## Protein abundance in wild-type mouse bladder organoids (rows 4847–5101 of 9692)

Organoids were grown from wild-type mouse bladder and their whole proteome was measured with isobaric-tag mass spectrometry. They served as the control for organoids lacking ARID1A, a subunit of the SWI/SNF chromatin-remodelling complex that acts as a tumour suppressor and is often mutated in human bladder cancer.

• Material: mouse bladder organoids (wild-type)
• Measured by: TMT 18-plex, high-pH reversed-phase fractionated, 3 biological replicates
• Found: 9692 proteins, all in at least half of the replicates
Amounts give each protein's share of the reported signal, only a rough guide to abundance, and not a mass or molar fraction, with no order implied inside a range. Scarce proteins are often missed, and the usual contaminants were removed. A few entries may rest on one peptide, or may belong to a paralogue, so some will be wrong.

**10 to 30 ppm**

| Gene | Description |
| --- | --- |
| 8030462N17Rik | RIKEN cDNA 8030462N17 gene |
| Adgrg6 | Adhesion G-protein-coupled receptor G6 |
| Adh7 | All-trans-retinol dehydrogenase [NAD(+)] ADH7 |
| Agpat2 | 1-acyl-sn-glycerol-3-phosphate acyltransferase beta |
| Aig1 | Androgen-induced gene 1 protein |
| Akt1s1 | Proline-rich AKT1 substrate 1 |
| Ank1 | Ankyrin-1 |
| Ap5z1 | AP-5 complex subunit zeta-1 |
| Apip | Methylthioribulose-1-phosphate dehydratase |
| Appbp2 | Amyloid protein-binding protein 2 |
| Arhgap42 | Rho GTPase-activating protein 42 |
| Arnt | Aryl hydrocarbon receptor nuclear translocator |
| Arntl | Aryl hydrocarbon receptor nuclear translocator-like protein 1 |
| Asap1 | Arf-GAP with SH3 domain, ANK repeat and PH domain-containing protein 1 |
| Atad2 | ATPase family AAA domain-containing protein 2 |
| Atf1 | Cyclic AMP-dependent transcription factor ATF-1 |
| Atg2a | Autophagy-related protein 2 homolog A |
| Atp11a | Phospholipid-transporting ATPase IH |
| Atp13a3 | Polyamine-transporting ATPase 13A3 |
| Atp6ap2 | Renin receptor |
| Aven | Cell death regulator Aven |
| Bbx | HMG box transcription factor BBX |
| Bckdk | Branched-chain alpha-ketoacid dehydrogenase kinase |
| Bcl2l1 | Apoptosis regulator Bcl-X |
| Bloc1s4 | Biogenesis of lysosome-related organelles complex 1 subunit 4 |
| Bmpr2 | Bone morphogenetic protein receptor type-2 |
| Brd8 | Bromodomain-containing protein 8 |
| Bub1b | Mitotic checkpoint serine/threonine-protein kinase BUB1 beta |
| C1galt1c1 | C1GALT1-specific chaperone 1 |
| Casp9 | Caspase-9 |
| Cbx1 | Chromobox protein homolog 1 |
| Ccdc51 | Mitochondrial potassium channel |
| Ccdc9b | Coiled-coil domain-containing protein 9B |
| Ccnb1 | G2/mitotic-specific cyclin-B1 |
| Ccny | Cyclin-Y |
| Cd9 | CD9 antigen |
| Cda | Cytidine deaminase |
| Cdan1 | Codanin-1 |
| Cdkn2aipnl | CDKN2AIP N-terminal-like protein |
| Cers3 | Ceramide synthase 3 |
| Cggbp1 | CGG triplet repeat-binding protein 1 |
| Chd1 | Chromodomain-helicase-DNA-binding protein 1 |
| Cnnm4 | Metal transporter CNNM4 |
| Cnot4 | CCR4-NOT transcription complex subunit 4 |
| Coq8b | Atypical kinase COQ8B, mitochondrial |
| Cox7a2l | Cytochrome c oxidase subunit 7A2-like, mitochondrial |
| Cuta | Protein CutA |
| Cybc1 | Cytochrome b-245 chaperone 1 |
| Dcp2 | m7GpppN-mRNA hydrolase |
| Dctn6 | Dynactin subunit 6 |
| Ddx49 | Probable ATP-dependent RNA helicase DDX49 |
| Dlg3 | Disks large homolog 3 |
| Dnmt3a | DNA (cytosine-5)-methyltransferase 3A |
| Dnttip1 | Deoxynucleotidyltransferase terminal-interacting protein 1 |
| Dph2 | 2-(3-amino-3-carboxypropyl)histidine synthase subunit 2 |
| Dpysl3 | Dihydropyrimidinase-related protein 3 |
| Dr1 | Protein Dr1 |
| Echdc2 | Enoyl-CoA hydratase domain-containing protein 2, mitochondrial |
| Eif2ak3 | Eukaryotic translation initiation factor 2-alpha kinase 3 |
| Elavl2 | ELAV-like protein |
| Elp5 | Elongator complex protein 5 |
| Elp6 | Elongator complex protein 6 |
| Erich1 | Glutamate-rich 1 |
| Exosc1 | Exosome complex component CSL4 |
| Exosc5 | Exosome complex component RRP46 |
| Fahd2a | Oxaloacetate tautomerase Fahd2a, mitochondrial |
| Fam133b | Protein FAM133B |
| Fam25a | Protein FAM25A |
| Fam32a | Protein FAM32A |
| Fam83e | Protein FAM83E |
| Fam98c | Family with sequence similarity 98, member C |
| Fanca | Fanconi anemia group A protein homolog |
| Flot2 | Flotillin-2 |
| Fmo5 | Flavin-containing monooxygenase 5 |
| Foxp1 | Forkhead box protein P1 |
| Foxred1 | FAD-dependent oxidoreductase domain-containing protein 1 |
| Fsip2 | Fibrous sheath-interacting protein 2 |
| Galc | Galactocerebrosidase |
| Gatb | Glutamyl-tRNA(Gln) amidotransferase subunit B, mitochondrial |
| Glrx | Glutaredoxin-1 |
| Gm50364 | Immediate early response 3-interacting protein 1 |
| Gmeb1 | Glucocorticoid modulatory element-binding protein 1 |
| Golt1b | Vesicle transport protein GOT1B |
| Gramd4 | GRAM domain-containing protein 4 |
| Grip1 | Glutamate receptor-interacting protein 1 |
| Gsk3a | Glycogen synthase kinase-3 alpha |
| Gtf2a1 | Transcription initiation factor IIA subunit 1 |
| Gtf2h1 | General transcription factor IIH subunit 1 |
| Gtf3c6 | General transcription factor 3C polypeptide 6 |
| Hcar2 | Hydroxycarboxylic acid receptor 2 |
| Hdac3 | Histone deacetylase 3 |
| Hmox1 | Heme oxygenase 1 |
| Hscb | Iron-sulfur cluster co-chaperone protein HscB |
| Iap | IgE-binding protein |
| Ifi204 | Interferon-activable protein 204 |
| Ift122 | Intraflagellar transport protein 122 homolog |
| Ift74 | Intraflagellar transport protein 74 homolog |
| Imp3 | U3 small nucleolar ribonucleoprotein protein IMP3 |
| Jagn1 | Protein jagunal homolog 1 |
| Kcmf1 | E3 ubiquitin-protein ligase KCMF1 |
| Kctd10 | BTB/POZ domain-containing adapter for CUL3-mediated RhoA degradation protein 3 |
| Kdf1 | Keratinocyte differentiation factor 1 |
| Kdm1b | Lysine-specific histone demethylase 1B |
| Kifap3 | Kinesin-associated protein 3 |
| Klf5 | Krueppel-like factor 5 |
| Kptn | KICSTOR complex protein kaptin |
| L3hypdh | Trans-L-3-hydroxyproline dehydratase |
| Lamtor1 | Ragulator complex protein LAMTOR1 |
| Lrch3 | DISP complex protein LRCH3 |
| Ltbp1 | Latent-transforming growth factor beta-binding protein 1 |
| Mab21l4 | Protein mab-21-like 4 |
| Manbal | Protein MANBAL |
| Map3k6 | Mitogen-activated protein kinase kinase kinase 6 |
| Mapkapk2 | MAP kinase-activated protein kinase 2 |
| Mapkbp1 | Mitogen-activated protein kinase-binding protein 1 |
| Mbnl3 | Muscleblind-like protein 3 |
| Mcrs1 | Microspherule protein 1 |
| Mctp2 | Multiple C2 and transmembrane domain-containing protein 2 |
| Meak7 | MTOR-associated protein MEAK7 |
| Med11 | Mediator of RNA polymerase II transcription subunit 11 |
| Med15 | Mediator of RNA polymerase II transcription subunit 15 |
| Med25 | Mediator complex subunit 25 |
| Med4 | Mediator of RNA polymerase II transcription subunit 4 |
| Mettl17 | Methyltransferase-like protein 17, mitochondrial |
| Mgmt | Methylated-DNA--protein-cysteine methyltransferase |
| Mgst2 | Microsomal glutathione S-transferase 2 |
| Mif4gd | MIF4G domain-containing protein |
| Mios | GATOR2 complex protein MIOS |
| Mmgt1 | ER membrane protein complex subunit 5 |
| Mrps14 | 28S ribosomal protein S14, mitochondrial |
| Msrb3 | Peptide-methionine (R)-S-oxide reductase |
| Mtfr1l | Mitochondrial fission regulator 1-like |
| Mthfsl | 5-formyltetrahydrofolate cyclo-ligase |
| Mtmr10 | Myotubularin-related protein 10 |
| Mtres1 | Mitochondrial transcription rescue factor 1 |
| Nat9 | Alpha/beta-tubulin-N-acetyltransferase 9 |
| Ndrg3 | Protein NDRG3 |
| Ndufb1 | NADH dehydrogenase [ubiquinone] 1 beta subcomplex subunit 1 |
| Nebl | LIM zinc-binding domain-containing Nebulette |
| Nfib | Nuclear factor 1 |
| Nfkbib | NF-kappa-B inhibitor beta |
| Nfyb | Nuclear transcription factor Y subunit beta |
| Nr2c1 | Nuclear receptor subfamily 2 group C member 1 |
| Nr2c2 | Nuclear receptor subfamily 2 group C member 2 |
| Nrf1 | Nrf1 protein |
| Nuf2 | Kinetochore protein Nuf2 |
| Oard1 | ADP-ribose glycohydrolase OARD1 |
| Ogdhl | Oxoglutarate dehydrogenase (succinyl-transferring) |
| Ogfod3 | 2-oxoglutarate and iron-dependent oxygenase domain-containing protein 3 |
| Olfr74 | Olfactory receptor |
| Orc3 | Origin recognition complex subunit 3 |
| Pam | Peptidyl-glycine alpha-amidating monooxygenase |
| Parp2 | Poly [ADP-ribose] polymerase 2 |
| Pask | PAS domain-containing serine/threonine-protein kinase |
| Pdlim2 | PDZ and LIM domain protein 2 |
| Per1 | Period circadian protein homolog 1 |
| Phf10 | PHD finger protein 10 |
| Piezo1 | Piezo-type mechanosensitive ion channel component |
| Pld2 | Phospholipase D2 |
| Pltp | Phospholipid transfer protein |
| Plxna2 | Plexin-A2 |
| Pmm1 | Phosphomannomutase 1 |
| Pole3 | DNA polymerase epsilon subunit 3 |
| Polr1g | DNA-directed RNA polymerase I subunit RPA34 |
| Ppic | Peptidyl-prolyl cis-trans isomerase C |
| Ppil3 | Peptidyl-prolyl cis-trans isomerase-like 3 |
| Ppox | Protoporphyrinogen oxidase |
| Prkacb | cAMP-dependent protein kinase catalytic subunit beta |
| Prkci | Protein kinase C iota type |
| Prom2 | Prominin-2 |
| Prorp | Mitochondrial ribonuclease P catalytic subunit |
| Proser1 | Proline and serine-rich protein 1 |
| Psmb10 | Proteasome subunit beta type-10 |
| Qsox1 | Sulfhydryl oxidase 1 |
| Rab5if | GEL complex subunit OPTI |
| Rabgap1l | Rab GTPase-activating protein 1-like |
| Rasal2 | RAS protein activator-like 2 |
| Rbm19 | Probable RNA-binding protein 19 |
| Rcor3 | REST corepressor 3 |
| Rhot2 | Mitochondrial Rho GTPase 2 |
| Rnf14 | E3 ubiquitin-protein ligase RNF14 |
| Rnf181 | E3 ubiquitin-protein ligase RNF181 |
| Rnf31 | E3 ubiquitin-protein ligase RNF31 |
| Rpp38 | Ribonuclease P protein subunit p38 |
| Rraga | Ras-related GTP-binding protein A |
| Runx1 | Runt-related transcription factor 1 |
| Saal1 | Protein SAAL1 |
| Sbf2 | Myotubularin-related protein 13 |
| Scrn2 | Secernin-2 |
| Scyl3 | Protein-associating with the carboxyl-terminal domain of ezrin |
| Sdcbp | Syntenin-1 |
| Sec14l1 | SEC14-like protein 1 |
| Secisbp2l | SECIS binding protein 2-like |
| Selenof | Selenoprotein F |
| Sh3bp5l | SH3 domain-binding protein 5-like |
| Sharpin | Sharpin |
| Shb | SH2 domain-containing adapter protein B |
| Shkbp1 | SH3KBP1-binding protein 1 |
| Shroom3 | Protein Shroom3 |
| Slc12a4 | Solute carrier family 12 member 4 |
| Slc22a23 | Solute carrier family 22 member 23 |
| Slc30a9 | Proton-coupled zinc antiporter SLC30A9, mitochondrial |
| Slc6a9 | Sodium- and chloride-dependent glycine transporter 1 |
| Slc9a6 | Sodium/hydrogen exchanger 6 |
| Slco2a1 | Solute carrier organic anion transporter family member 2A1 |
| Smarcd1 | SWI/SNF-related matrix-associated actin-dependent regulator of chromatin subfamily D member 1 |
| Smurf1 | E3 ubiquitin-protein ligase SMURF1 |
| Sox9 | Transcription factor SOX-9 |
| Spink5 | Serine peptidase inhibitor, Kazal type 5 |
| Spint2 | Kunitz-type protease inhibitor 2 |
| Stat2 | Signal transducer and activator of transcription |
| Sumf1 | Formylglycine-generating enzyme |
| Supt7l | STAGA complex 65 subunit gamma |
| Taf3 | Transcription initiation factor TFIID subunit 3 |
| Taok2 | Serine/threonine-protein kinase TAO2 |
| Tarbp2 | RISC-loading complex subunit TARBP2 |
| Tdrd7 | Tudor domain-containing protein 7 |
| Tex2 | Testis-expressed protein 2 |
| Timmdc1 | Complex I assembly factor TIMMDC1, mitochondrial |
| Tmco6 | Transmembrane and coiled-coil domain-containing protein 6 |
| Tmem165 | Putative divalent cation/proton antiporter TMEM165 |
| Tmem167a | Protein kish-A |
| Tmem168 | Transmembrane protein 168 |
| Tnc | Tenascin |
| Tnfrsf10b | Tumor necrosis factor receptor superfamily member 10B |
| Tnrc18 | Trinucleotide repeat-containing gene 18 protein |
| Tprkb | EKC/KEOPS complex subunit Tprkb |
| Trim13 | E3 ubiquitin-protein ligase TRIM13 |
| Trim3 | Tripartite motif-containing protein 3 |
| Trim32 | E3 ubiquitin-protein ligase TRIM32 |
| Trip6 | Thyroid receptor-interacting protein 6 |
| Trmu | Mitochondrial tRNA-specific 2-thiouridylase 1 |
| Tsc22d2 | TSC22 domain family protein 2 |
| Tspan14 | Tetraspanin-14 |
| Ttc9c | Tetratricopeptide repeat protein 9C |
| Tti1 | TELO2-interacting protein 1 homolog |
| Ttpal | Alpha-tocopherol transfer protein-like |
| Ube2f | NEDD8-conjugating enzyme UBE2F |
| Uhrf1bp1 | UHRF1 (ICBP90)-binding protein 1 |
| Upp1 | Uridine phosphorylase 1 |
| Usp40 | Ubiquitin carboxyl-terminal hydrolase 40 |
| Vamp4 | Vesicle-associated membrane protein 4 |
| Vps8 | Vacuolar protein sorting-associated protein 8 homolog |
| Wdr19 | WD repeat-containing protein 19 |
| Wdr89 | WD repeat-containing protein 89 |
| Wwp1 | NEDD4-like E3 ubiquitin-protein ligase WWP1 |
| Wwtr1 | WW domain-containing transcription regulator protein 1 |
| Xrcc4 | DNA repair protein XRCC4 |
| Yeats2 | YEATS domain-containing protein 2 |
| Yipf4 | Protein YIPF4 |
| Zfp644 | Zinc finger protein 644 |
| Znf24 | Zinc finger protein 24 |
| Znf385a | Zinc finger protein 385A |
| Znf787 | Zinc finger protein 787 |
| Znhit6 | Box C/D snoRNA protein 1 |